Gallus gallus ERH Enhancer of rudimentary homolog [F1NHW3]

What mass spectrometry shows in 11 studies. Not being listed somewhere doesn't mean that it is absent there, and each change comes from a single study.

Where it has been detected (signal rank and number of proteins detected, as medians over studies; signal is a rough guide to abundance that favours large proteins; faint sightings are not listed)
skeletal muscle	no. 94 of 1000 (1 study)
DT40 cells	no. 600 of 5100 (2 studies, 230 to 970)
brain	no. 1100 of 6300 (1 study)
midbrain	no. 1200 of 5800 (1 study)
bursa of Fabricius (Gallus gallus with Reticuloendotheliosis virus)	no. 1300 of 5600 (1 study)
embryonic fibroblasts	no. 1100 of 2300 (1 study)
breast muscle	no. 830 of 1300 (1 study)
liver	no. 1500 of 3300 (2 studies, 250 to 2800)
chondrogenic micromass culture	no. 2300 of 5900 (1 study)

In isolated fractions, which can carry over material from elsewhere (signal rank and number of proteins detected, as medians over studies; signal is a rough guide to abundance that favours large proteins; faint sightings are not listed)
DT40 cells, chromatin	no. 680 of 4200 (1 study)

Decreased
day 15 vs day 1 of chondrogenic culture [chondrogenic micromass cultures from chicken embryonic limb bud chondroprogenitor cells]: 1.9-fold (n=3)

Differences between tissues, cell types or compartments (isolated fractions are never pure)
migrasomes (collagen) vs cell body [Gallus gallus embryo cells]: 2.7-fold lower (n=3)